# Kidney metabolites in 24- versus 3-month-old male C57BL/6NCrl mice

Whole kidneys of male C57BL/6NCrl mice aged 24 or 3 months were snap-frozen and measured by targeted triple-quadrupole LC-MS/MS in negative mode. Creatinine and uric acid are waste products that the kidney normally clears.

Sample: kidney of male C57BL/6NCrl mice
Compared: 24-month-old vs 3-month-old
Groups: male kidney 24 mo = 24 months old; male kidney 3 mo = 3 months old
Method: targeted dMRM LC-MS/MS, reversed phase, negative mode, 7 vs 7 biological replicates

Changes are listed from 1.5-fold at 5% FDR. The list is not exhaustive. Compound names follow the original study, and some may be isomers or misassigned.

Of 130 compounds tested, 6 were higher and 11 lower in “male kidney 24 mo” than in “male kidney 3 mo”.

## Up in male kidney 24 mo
Quinolinic acid — 2.4x, q=0.001
cAMP — 2.3x, q=0.0001
Aconitic acid — 1.9x, q=0.04
GTP — 1.7x, q=0.0007
Uric acid — 1.6x, q=0.0005
Creatinine — 1.6x, q=0.02

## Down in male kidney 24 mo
Hydroxykynurenine — 11x, q=6e-05
5-Phosphomevalonic acid — 3.2x, q=0.0001
4-Hydroxyglutamic acid — 2.2x, q=0.004
trans-4-Hydroxyproline — 2.1x, q=0.003
Cystine — 1.9x, q=0.008
Cystathionine — 1.9x, q=0.008
Coenzyme A — 1.9x, q=0.0001
Citramalic acid or 2-Hydroxyglutaric acid — 1.8x, q=0.0001
Phosphoserine — 1.7x, q=0.0001
2-Aminoadipic acid — 1.6x, q=0.0004
S-Adenosylhomocysteine — 1.5x, q=0.009

Creatinine and uric acid are higher in old kidneys, consistent with declining clearance. Quinolinic acid rises while hydroxykynurenine falls sharply, pointing to altered kynurenine-pathway flux.